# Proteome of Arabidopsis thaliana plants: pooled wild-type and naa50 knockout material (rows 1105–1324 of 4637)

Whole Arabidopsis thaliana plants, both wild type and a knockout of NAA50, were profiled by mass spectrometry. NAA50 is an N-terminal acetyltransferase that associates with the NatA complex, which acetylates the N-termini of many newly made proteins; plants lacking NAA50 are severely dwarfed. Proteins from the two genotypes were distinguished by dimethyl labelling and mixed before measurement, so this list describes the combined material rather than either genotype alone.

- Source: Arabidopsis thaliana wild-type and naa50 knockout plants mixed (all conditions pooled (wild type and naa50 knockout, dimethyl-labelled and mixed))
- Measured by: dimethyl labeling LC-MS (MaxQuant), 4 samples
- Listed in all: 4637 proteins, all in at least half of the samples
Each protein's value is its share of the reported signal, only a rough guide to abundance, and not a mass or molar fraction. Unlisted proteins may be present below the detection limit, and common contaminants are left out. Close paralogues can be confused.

gene_name,name,amount (%)
At1g52740/H2AV/At2g38810,Probable histone H2A variant 3,0.012
LACS8,Long chain acyl-CoA synthetase 8,0.012
BCB,Blue copper protein,0.012
AT5G60160.1,,0.012
RH37,DEAD-box ATP-dependent RNA helicase 37,0.012
At2g34250,AT2G34250 protein,0.012
PBG1,Proteasome subunit beta type-4,0.012
EDD1,"Glycine--tRNA ligase, chloroplastic/mitochondrial 2",0.012
MFP2,Peroxisomal fatty acid beta-oxidation multifunctional protein MFP2,0.012
RH38,DEAD-box ATP-dependent RNA helicase 38,0.012
At5g47840,"Adenylate kinase 2, chloroplastic",0.012
GLPK,Glycerol kinase,0.012
rps14,Small ribosomal subunit protein uS14c,0.012
At5g23890,AT5G23890 protein,0.012
STP1,Sugar transport protein 1,0.012
PPOX1,"Protoporphyrinogen oxidase 1, chloroplastic",0.012
RPN11,26S proteasome non-ATPase regulatory subunit 14 homolog,0.012
KTI4,Kunitz trypsin inhibitor 4,0.012
CPN10-2,"10 kDa chaperonin 2, chloroplastic",0.012
EIF4A3,Eukaryotic initiation factor 4A-III homolog,0.012
GDI2,Guanosine nucleotide diphosphate dissociation inhibitor 2,0.012
HAT,Zinc finger BED domain-containing protein DAYSLEEPER,0.012
HEXO1,Beta-hexosaminidase 1,0.012
At1g73650,Steroid 5-alpha reductase C-terminal domain-containing protein,0.012
SYP71,Syntaxin-71,0.012
rps12-A,Small ribosomal subunit protein uS12cz/uS12cy,0.012
MSRB2,"Peptide methionine sulfoxide reductase B2, chloroplastic",0.012
ACX3,"Acyl-coenzyme A oxidase 3, peroxisomal",0.012
RPL28A,Large ribosomal subunit protein eL28z,0.012
GSA1,"Glutamate-1-semialdehyde 2,1-aminomutase 1, chloroplastic",0.012
BETAC-AD,Beta-adaptin-like protein C,0.012
CBSX3,"CBS domain-containing protein CBSX3, mitochondrial",0.012
CPK21,Calcium-dependent protein kinase 21,0.012
At1g23130,At1g23130/T26J12_10,0.012
NIT3,Nitrilase 3,0.012
SAHH2,Adenosylhomocysteinase 2,0.012
PAP13,"Probable plastid-lipid-associated protein 13, chloroplastic",0.012
At5g08180,H/ACA ribonucleoprotein complex subunit 2-like protein,0.012
PIP,Proline iminopeptidase,0.012
At1g72550,"Phenylalanine--tRNA ligase beta subunit, cytoplasmic",0.012
At4g19880,Uncharacterized protein At4g19880,0.012
At1g70820,"phosphoglucomutase (alpha-D-glucose-1,6-bisphosphate-dependent)",0.012
SPPA,"Serine protease SPPA, chloroplastic",0.012
GGP1,Gamma-glutamyl peptidase 1,0.012
At3g43540,Initiation factor 4F subunit (DUF1350),0.012
At2g33220,NADH dehydrogenase [ubiquinone] 1 alpha subcomplex subunit 13-B,0.012
SBE2.1,"1,4-alpha-glucan-branching enzyme 2-1, chloroplastic/amyloplastic",0.012
CHI-B,Basic endochitinase B,0.012
RGGA,RGG repeats nuclear RNA binding protein A,0.012
UPL2,E3 ubiquitin-protein ligase UPL2,0.012
QCR7-1,"Cytochrome b-c1 complex subunit 7-1, mitochondrial",0.012
NAGK,"Acetylglutamate kinase, chloroplastic",0.012
At1g65820,"Glutathione S-transferase 3, mitochondrial",0.012
FPS1,"Farnesyl pyrophosphate synthase 1, mitochondrial",0.011
PYG7,"Tetratricopeptide repeat domain-containing protein PYG7, chloroplastic",0.011
NLP3,"Omega-amidase, chloroplastic",0.011
IMDH3,"3-isopropylmalate dehydrogenase 3, chloroplastic",0.011
ndhH,"NAD(P)H-quinone oxidoreductase subunit H, chloroplastic",0.011
AHA11/AHA4,"ATPase 11, plasma membrane-type",0.011
PCS1,Glutathione gamma-glutamylcysteinyltransferase 1,0.011
SSL12,Protein STRICTOSIDINE SYNTHASE-LIKE 12,0.011
OEP163,"Outer envelope pore protein 16-3, chloroplastic/mitochondrial",0.011
clpP1,Chloroplastic ATP-dependent Clp protease proteolytic subunit 1,0.011
At1g06650,1-aminocyclopropane-1-carboxylate oxidase homolog 3,0.011
ILA,Protein ILITYHIA,0.011
At3g23600,Dienelactone hydrolase domain-containing protein,0.011
ABC1K3,"Protein ACTIVITY OF BC1 COMPLEX KINASE 3, chloroplastic",0.011
PER69,Peroxidase 69,0.011
AT3G59870.1,,0.011
Y3IP1,"Ycf3-interacting protein 1, chloroplastic",0.011
At1g68590/At5g15760,Small ribosomal subunit protein cS23z,0.011
UBC10/UBC9/UBC8,Ubiquitin-conjugating enzyme E2 10,0.011
RPT3,26S proteasome regulatory subunit 6B homolog,0.011
GRF7,14-3-3-like protein GF14 nu,0.011
SDH,Sorbitol dehydrogenase,0.011
OASC,"Cysteine synthase, mitochondrial",0.011
At2g29340,Tropinone reductase homolog At2g29340,0.011
At1g76010,Uncharacterized protein At1g76010,0.011
RPN8A,26S proteasome non-ATPase regulatory subunit 7 homolog A,0.011
PYRE-F,Uridine 5'-monophosphate synthase,0.011
At5g55070,"Dihydrolipoyllysine-residue succinyltransferase component of 2-oxoglutarate dehydrogenase complex 1, mitochondrial",0.011
VCS,Enhancer of mRNA-decapping protein 4,0.011
EIF2B,Eukaryotic translation initiation factor 2 subunit beta,0.011
AT1G74910.1,KONJAC 1,0.011
ALDH10A8,"Aminoaldehyde dehydrogenase ALDH10A8, chloroplastic",0.011
PAG1,Proteasome subunit alpha type-3,0.011
LACS9,"Long chain acyl-CoA synthetase 9, chloroplastic",0.011
EMB2247,"Valine--tRNA ligase, chloroplastic/mitochondrial 2",0.011
AED3,Aspartyl protease AED3,0.011
AT3G23700.1,S1 RNA-binding ribosomal protein 1,0.011
FKBP13,"Peptidyl-prolyl cis-trans isomerase FKBP13, chloroplastic",0.011
TATB,"Sec-independent protein translocase protein TATB, chloroplastic",0.011
At1g76810,Translation initiation factor IF-2 like protein,0.011
SDH1-1,"Succinate dehydrogenase [ubiquinone] flavoprotein subunit 1, mitochondrial",0.011
At3g62400,Cytochrome c oxidase subunit 5C-2,0.011
OEP37,"Outer envelope pore protein 37, chloroplastic",0.011
HPR2,Glyoxylate/hydroxypyruvate reductase A HPR2,0.011
CYS4,Cysteine proteinase inhibitor 4,0.011
MDAR4,"Monodehydroascorbate reductase 4, peroxisomal",0.011
IF3-2,"Translation initiation factor IF3-2, chloroplastic",0.011
PIP2-6,Probable aquaporin PIP2-6,0.011
EMB2768,"Tyrosine--tRNA ligase, chloroplastic/mitochondrial",0.011
GH3.15,Indole-3-acetic acid-amido synthetase GH3.15,0.011
RPS20B,Small ribosomal subunit protein uS10y,0.011
SPDSYN1,Spermidine synthase 1,0.011
At4g01870,TolB protein-like protein,0.011
MMT1,Methionine S-methyltransferase,0.011
VLN4,Villin-4,0.011
rpoA,DNA-directed RNA polymerase subunit alpha,0.011
TRN1,Transportin-1,0.011
VEP1,"3-oxo-Delta(4,5)-steroid 5-beta-reductase",0.011
rpl23-A,Large ribosomal subunit protein uL23cz/uL23cy,0.011
VSR3,Vacuolar-sorting receptor 3,0.011
At4g39280,"Phenylalanine--tRNA ligase alpha subunit, cytoplasmic",0.011
SPP,"Stromal processing peptidase, chloroplastic",0.011
ALY1,THO complex subunit 4A,0.011
At4g09670,Uncharacterized oxidoreductase At4g09670,0.011
AIP1-2,Actin-interacting protein 1-2,0.011
RPN9B,26S proteasome non-ATPase regulatory subunit 13 homolog B,0.011
At5g19440,NAD-dependent epimerase/dehydratase domain-containing protein,0.011
GLYR2,"Glyoxylate/succinic semialdehyde reductase 2, chloroplastic",0.011
RPL13,Large ribosomal subunit protein uL13c,0.011
SOX,Sulfite oxidase,0.011
FAP1,Fatty-acid-binding protein 1,0.011
TOM40-1,Mitochondrial import receptor subunit TOM40-1,0.011
At5g44400,Berberine bridge enzyme-like 26,0.011
LTA3,"Dihydrolipoyllysine-residue acetyltransferase component 1 of pyruvate dehydrogenase complex, mitochondrial",0.011
FKBP16-3,"Peptidyl-prolyl cis-trans isomerase FKBP16-3, chloroplastic",0.011
TPC1,Two pore calcium channel protein 1,0.011
RPL36A,Large ribosomal subunit protein eL36z,0.01
AT1G15140.1,,0.01
ENODL17,Early nodulin-like protein 17,0.01
AT5G36210.1,,0.01
PSAT1,"Phosphoserine aminotransferase 1, chloroplastic",0.01
At5g01750,Protein LURP-one-related 15,0.01
PAA1,Proteasome subunit alpha type-6-A,0.01
At3g12800,"Peroxisomal 2,4-dienoyl-CoA reductase [(3E)-enoyl-CoA-producing]",0.01
GAMMACA2,"Gamma carbonic anhydrase 2, mitochondrial",0.01
At3g52300,"ATP synthase subunit d, mitochondrial",0.01
At5g11560,ER membrane protein complex subunit 1,0.01
SPS4,Sucrose-phosphate synthase 4,0.01
FAX2,"Protein FATTY ACID EXPORT 2, chloroplastic",0.01
SYP121,Syntaxin-121,0.01
At5g38830,"Cysteine--tRNA ligase 2, cytoplasmic",0.01
KCR1,Very-long-chain 3-oxoacyl-CoA reductase 1,0.01
CYP19-4,Peptidyl-prolyl cis-trans isomerase CYP19-4,0.01
ARL8A,ADP-ribosylation factor-like protein 8a,0.01
CYP71B7,Cytochrome P450 71B7,0.01
CSD1,Superoxide dismutase [Cu-Zn] 1,0.01
CAD7,Cinnamyl alcohol dehydrogenase 7,0.01
PRP8A/PRP8B,Pre-mRNA-processing-splicing factor 8A,0.01
PPD4,"PsbP domain-containing protein 4, chloroplastic",0.01
SAM1,S-adenosylmethionine synthase 1,0.01
At1g09310,T31J12.3 protein,0.01
XPO1,Protein EXPORTIN 1A,0.01
ACR12,ACT domain-containing protein ACR12,0.01
At3g26450,"Major latex protein, putative",0.01
rpl33,Large ribosomal subunit protein bL33c,0.01
RPS27D,Small ribosomal subunit protein eS27w,0.01
At1g74300,Alpha/beta-Hydrolases superfamily protein,0.01
HMGB1,High mobility group B protein 1,0.01
RCCR,"Red chlorophyll catabolite reductase, chloroplastic",0.01
AT5G37360.1,,0.01
AT5G59613.2,,0.0099
NTR2,Thioredoxin reductase 2,0.0099
At4g13360,"3-hydroxyisobutyryl-CoA hydrolase-like protein 3, mitochondrial",0.0099
ndhU,"NAD(P)H-quinone oxidoreductase subunit U, chloroplastic",0.0099
AGAL3,Alpha-galactosidase 3,0.0099
TIC40,"Protein TIC 40, chloroplastic",0.0099
RPL7D,Large ribosomal subunit protein uL30w,0.0099
ALDH3F1,Aldehyde dehydrogenase family 3 member F1,0.0099
GATB,"Glutamyl-tRNA(Gln) amidotransferase subunit B, chloroplastic/mitochondrial",0.0099
At1g16350,Inosine-5'-monophosphate dehydrogenase 2,0.0098
HPCA1,Leucine-rich repeat receptor protein kinase HPCA1,0.0098
TATA,"Sec-independent protein translocase protein TATA, chloroplastic",0.0098
HISN8,"Histidinol dehydrogenase, chloroplastic",0.0098
RPP8,Disease resistance protein RPP8,0.0098
GAL1,Galactokinase,0.0098
RACK1C,Small ribosomal subunit protein RACK1x,0.0098
RLM3,Disease resistance protein RLM3,0.0098
ATP1,"Probable pterin-4-alpha-carbinolamine dehydratase, chloroplastic",0.0098
PME17,Probable pectinesterase/pectinesterase inhibitor 17,0.0098
RABA1D,Ras-related protein RABA1d,0.0098
GGH2,Gamma-glutamyl hydrolase 2,0.0098
VDE1,"Violaxanthin de-epoxidase, chloroplastic",0.0098
RPS12C,Small ribosomal subunit protein eS12y,0.0097
At3g12345,(thale cress) hypothetical protein,0.0097
ASN1,Asparagine synthetase [glutamine-hydrolyzing] 1,0.0097
At3g02760,"Histidine--tRNA ligase, cytoplasmic",0.0097
At5g10160,3-hydroxyacyl-[acyl-carrier-protein] dehydratase,0.0097
MRF3,MA3 DOMAIN-CONTAINING TRANSLATION REGULATORY FACTOR 3,0.0097
TGD2,"Protein TRIGALACTOSYLDIACYLGLYCEROL 2, chloroplastic",0.0096
CARA,"Carbamoyl phosphate synthase small chain, chloroplastic",0.0096
PSRP6,Large ribosomal subunit protein cL38,0.0096
At2g45990,Ribosomal RNA small subunit methyltransferase G,0.0096
GPX2,Probable glutathione peroxidase 2,0.0096
At1g74260,"Probable phosphoribosylformylglycinamidine synthase, chloroplastic/mitochondrial",0.0096
SEC23F,Protein transport protein SEC23 F,0.0096
CAND1,Cullin-associated NEDD8-dissociated protein 1,0.0096
RPL8C,Large ribosomal subunit protein uL2x,0.0096
At3g62360,Uncharacterized protein At3g62360,0.0096
PDC2,Pyruvate decarboxylase 2,0.0096
TOM9-2,Mitochondrial import receptor subunit TOM9-2,0.0096
AT4G38350.2,Niemann-Pick disease type C1-2,0.0095
TGG4,Myrosinase 4,0.0095
CYP19-3,Peptidyl-prolyl cis-trans isomerase CYP19-3,0.0095
LTPG31,Non-specific lipid transfer protein GPI-anchored 31,0.0095
STR1,"Thiosulfate/3-mercaptopyruvate sulfurtransferase 1, mitochondrial",0.0094
RPS10A,Small ribosomal subunit protein eS10z,0.0094
At3g11930,UspA domain-containing protein,0.0094
At3g26720,Alpha-mannosidase At3g26720,0.0094
NDC1,"Alternative NAD(P)H-ubiquinone oxidoreductase C1, chloroplastic/mitochondrial",0.0094
MES2,Methylesterase 2,0.0094
XTH7,Probable xyloglucan endotransglucosylase/hydrolase protein 7,0.0094
ALDH2C4,Aldehyde dehydrogenase family 2 member C4,0.0094
OPR1,12-oxophytodienoate reductase 1,0.0094
PIP1.4,Probable aquaporin PIP1-4,0.0093
ACO4,1-aminocyclopropane-1-carboxylate oxidase 4,0.0093
At2g28790,Pathogenesis-related thaumatin superfamily protein,0.0093
CLPR2,"ATP-dependent Clp protease proteolytic subunit-related protein 2, chloroplastic",0.0093